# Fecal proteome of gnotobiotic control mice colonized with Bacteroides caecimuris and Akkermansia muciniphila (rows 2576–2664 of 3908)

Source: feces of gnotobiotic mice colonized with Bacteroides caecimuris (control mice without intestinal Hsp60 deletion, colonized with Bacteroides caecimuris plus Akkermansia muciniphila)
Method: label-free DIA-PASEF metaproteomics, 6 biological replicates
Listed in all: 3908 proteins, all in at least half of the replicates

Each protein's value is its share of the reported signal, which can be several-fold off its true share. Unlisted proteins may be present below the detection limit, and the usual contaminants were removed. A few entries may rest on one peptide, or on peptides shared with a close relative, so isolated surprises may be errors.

| rank | gene name | name | organism | share (ppm) | seen in |
| --- | --- | --- | --- | --- | --- |
| 2576 | Amuc_1755 | Sulfatase | Akkermansia muciniphila | 30 | 6/6 |
| 2577 | pyrB | Aspartate carbamoyltransferase catalytic subunit | Akkermansia muciniphila | 29 | 5/6 |
| 2578 | A4V03_00115 | Oxidoreductase | Bacteroides caecimuris | 29 | 3/6 |
| 2579 | alaS | Alanine--tRNA ligase | Akkermansia muciniphila | 29 | 6/6 |
| 2580 | Idi1 | Isopentenyl-diphosphate Delta-isomerase 1 | Mus musculus | 29 | 6/6 |
| 2581 | Amuc_0882 | Late embryogenesis abundant protein | Akkermansia muciniphila | 29 | 4/6 |
| 2582 | Gstm2 | Glutathione S-transferase Mu 2 | Mus musculus | 29 | 6/6 |
| 2583 | A4V03_17890 | histidine kinase | Bacteroides caecimuris | 29 | 5/6 |
| 2584 | A4V03_19025 | alpha-L-rhamnosidase | Bacteroides caecimuris | 29 | 6/6 |
| 2585 | A4V03_09555 | Uncharacterized protein | Bacteroides caecimuris | 29 | 5/6 |
| 2586 | A4V03_10765 | RNA polymerase subunit sigma-70 | Bacteroides caecimuris | 29 | 4/6 |
| 2587 | Cox5b | Cytochrome c oxidase subunit 5B, mitochondrial | Mus musculus | 29 | 5/6 |
| 2588 | Gm2a | Ganglioside GM2 activator | Mus musculus | 29 | 6/6 |
| 2589 | A4V03_06765 | Tat pathway signal protein | Bacteroides caecimuris | 29 | 6/6 |
| 2590 | A4V03_17855 | Thioesterase | Bacteroides caecimuris | 29 | 5/6 |
| 2591 | A4V03_02555 | HD domain-containing protein | Bacteroides caecimuris | 29 | 6/6 |
| 2592 | A4V03_18540 | Polysaccharide deacetylase family protein | Bacteroides caecimuris | 29 | 6/6 |
| 2593 | Ier5 | Immediate early response gene 5 protein | Mus musculus | 29 | 4/6 |
| 2594 | A4V03_13170 | Rpn family recombination-promoting nuclease/putative transposase | Bacteroides caecimuris | 29 | 4/6 |
| 2595 | Amuc_1585 | Type II secretion system protein E | Akkermansia muciniphila | 29 | 6/6 |
| 2596 | Ccdc171 | Coiled-coil domain-containing protein 171 | Mus musculus | 29 | 3/6 |
| 2597 | Amuc_0908 | Peptidase M60 domain-containing protein | Akkermansia muciniphila | 29 | 5/6 |
| 2598 | FRRS1 | Ferric-chelate reductase 1 | Mus musculus | 29 | 6/6 |
| 2599 | A4V03_14715 | RagB/SusD family nutrient uptake outer membrane protein | Bacteroides caecimuris | 29 | 6/6 |
| 2600 | ispG | 4-hydroxy-3-methylbut-2-en-1-yl diphosphate synthase (flavodoxin) | Akkermansia muciniphila | 29 | 6/6 |
| 2601 | A4V03_00800 | Rpn family recombination-promoting nuclease/putative transposase | Bacteroides caecimuris | 29 | 4/6 |
| 2602 | A4V03_14970 | SusC/RagA family protein | Bacteroides caecimuris | 29 | 3/6 |
| 2603 | grpE | Protein GrpE | Akkermansia muciniphila | 29 | 5/6 |
| 2604 | Sec61a2 | Protein transport protein Sec61 subunit alpha isoform 2 | Mus musculus | 29 | 6/6 |
| 2605 | mscL | Large-conductance mechanosensitive channel | Akkermansia muciniphila | 29 | 6/6 |
| 2606 | A4V03_16155 | RagB/SusD family nutrient uptake outer membrane protein | Bacteroides caecimuris | 29 | 5/6 |
| 2607 | Amuc_1951 | NADH:flavin oxidoreductase/NADH oxidase | Akkermansia muciniphila | 29 | 6/6 |
| 2608 | Amuc_2025 | DEAD/DEAH box helicase domain protein | Akkermansia muciniphila | 29 | 6/6 |
| 2609 | A4V03_20100 | Uncharacterized protein | Bacteroides caecimuris | 29 | 4/6 |
| 2610 | Amuc_0476 | Uncharacterized protein | Akkermansia muciniphila | 29 | 6/6 |
| 2611 | Amuc_1240 | Tetratricopeptide TPR_2 repeat protein | Akkermansia muciniphila | 29 | 3/6 |
| 2612 | Amuc_1413 | Capsular exopolysaccharide family | Akkermansia muciniphila | 29 | 5/6 |
| 2613 | A4V03_04710 | Tat pathway signal sequence | Bacteroides caecimuris | 29 | 4/6 |
| 2614 | Bche | Cholinesterase | Mus musculus | 29 | 6/6 |
| 2615 | Amuc_1776 | TPR repeat-containing protein | Akkermansia muciniphila | 29 | 6/6 |
| 2616 | Amuc_0455 | Lipolytic protein G-D-S-L family | Akkermansia muciniphila | 29 | 5/6 |
| 2617 | Amuc_1720 | AMP-dependent synthetase and ligase | Akkermansia muciniphila | 29 | 5/6 |
| 2618 | Amuc_2166 | Oxidoreductase domain protein | Akkermansia muciniphila | 29 | 4/6 |
| 2619 | Oat | Ornithine aminotransferase, mitochondrial | Mus musculus | 28 | 6/6 |
| 2620 | Amuc_1820 | KH domain protein | Akkermansia muciniphila | 28 | 6/6 |
| 2621 | Skor2 | SKI family transcriptional corepressor 2 | Mus musculus | 28 | 4/6 |
| 2622 | ftsH | ATP-dependent zinc metalloprotease FtsH | Akkermansia muciniphila | 28 | 5/6 |
| 2623 | leuB | 3-isopropylmalate dehydrogenase | Akkermansia muciniphila | 28 | 6/6 |
| 2624 | rpsL | Small ribosomal subunit protein uS12 | Akkermansia muciniphila | 28 | 5/6 |
| 2625 | A4V03_06570 | histidine kinase | Bacteroides caecimuris | 28 | 5/6 |
| 2626 | A4V03_06705 | 4Fe-4S dicluster domain-containing protein | Bacteroides caecimuris | 28 | 6/6 |
| 2627 | Amuc_1703 | Ferritin | Akkermansia muciniphila | 28 | 5/6 |
| 2628 | A4V03_08140 | DNA 3'-5' helicase | Bacteroides caecimuris | 28 | 4/6 |
| 2629 | Amuc_1488 | YicC family protein | Akkermansia muciniphila | 28 | 6/6 |
| 2630 | A4V03_06365 | Efflux transporter periplasmic adaptor subunit | Bacteroides caecimuris | 28 | 5/6 |
| 2631 | A4V03_08810 | RNA methyltransferase | Bacteroides caecimuris | 28 | 4/6 |
| 2632 | A4V03_01475 | Energy transducer TonB | Bacteroides caecimuris | 28 | 4/6 |
| 2633 | Renbp | N-acylglucosamine 2-epimerase | Mus musculus | 28 | 3/6 |
| 2634 | Amuc_0745 | Prepilin-type N-terminal cleavage/methylation domain-containing protein | Akkermansia muciniphila | 28 | 5/6 |
| 2635 | A4V03_08665 | UDP-glucose 6-dehydrogenase | Bacteroides caecimuris | 28 | 4/6 |
| 2636 | gldH | Gliding motility lipoprotein GldH | Bacteroides caecimuris | 28 | 5/6 |
| 2637 | Nynrin | Protein NYNRIN | Mus musculus | 28 | 5/6 |
| 2638 | proS | Proline--tRNA ligase | Akkermansia muciniphila | 28 | 6/6 |
| 2639 | A4V03_10665 | Integrase | Bacteroides caecimuris | 28 | 6/6 |
| 2640 | Amuc_2118 | Nitrilase/cyanide hydratase and apolipoprotein N-acyltransferase | Akkermansia muciniphila | 28 | 6/6 |
| 2641 | Tprg1 | Tumor protein p63-regulated gene 1 protein | Mus musculus | 28 | 5/6 |
| 2642 | Amuc_1424 | Major facilitator superfamily MFS_1 | Akkermansia muciniphila | 28 | 6/6 |
| 2643 | Gdi2 | Rab GDP dissociation inhibitor beta | Mus musculus | 28 | 6/6 |
| 2644 | A4V03_02245 | Glycosyl hydrolase family 2 | Bacteroides caecimuris | 28 | 6/6 |
| 2645 | P01654 | Ig kappa chain V-III region PC 2880/PC 1229 | Mus musculus | 28 | 5/6 |
| 2646 | Sidt2 | SID1 transmembrane family member 2 | Mus musculus | 28 | 5/6 |
| 2647 | Amuc_0186 | Glycoside hydrolase family 95 | Akkermansia muciniphila | 28 | 5/6 |
| 2648 | Pdha1 | Pyruvate dehydrogenase E1 component subunit alpha, somatic form, mitochondrial | Mus musculus | 28 | 6/6 |
| 2649 | Amuc_0563 | Prepilin-type N-terminal cleavage/methylation domain-containing protein | Akkermansia muciniphila | 28 | 6/6 |
| 2650 | A4V03_12565 | Uncharacterized protein | Bacteroides caecimuris | 28 | 4/6 |
| 2651 | A4V03_16525 | Corrinoid adenosyltransferase | Bacteroides caecimuris | 28 | 5/6 |
| 2652 | A4V03_15500 | beta-N-acetylhexosaminidase | Bacteroides caecimuris | 28 | 5/6 |
| 2653 | gatA | Glutamyl-tRNA(Gln) amidotransferase subunit A | Akkermansia muciniphila | 28 | 6/6 |
| 2654 | A4V03_00515 | CidB/LrgB family autolysis modulator | Bacteroides caecimuris | 28 | 4/6 |
| 2655 | trpB | Tryptophan synthase beta chain | Bacteroides caecimuris | 28 | 6/6 |
| 2656 | Lgals2 | Galectin-2 | Mus musculus | 28 | 5/6 |
| 2657 | A4V03_07095 | Replication-associated recombination protein A | Bacteroides caecimuris | 28 | 5/6 |
| 2658 | Ppa1 | Inorganic pyrophosphatase | Mus musculus | 27 | 4/6 |
| 2659 | thrS | Threonine--tRNA ligase | Akkermansia muciniphila | 27 | 6/6 |
| 2660 | carA | Carbamoyl phosphate synthase small chain | Akkermansia muciniphila | 27 | 6/6 |
| 2661 | Amuc_1258 | Glutamine synthetase catalytic region | Akkermansia muciniphila | 27 | 6/6 |
| 2662 | Lsr | Lipolysis-stimulated lipoprotein receptor | Mus musculus | 27 | 4/6 |
| 2663 | A4V03_18415 | Cell division protein FtsX | Bacteroides caecimuris | 27 | 4/6 |
| 2664 | A4V03_08125 | Phosphoadenosine phosphosulfate sulfurtransferase | Bacteroides caecimuris | 27 | 4/6 |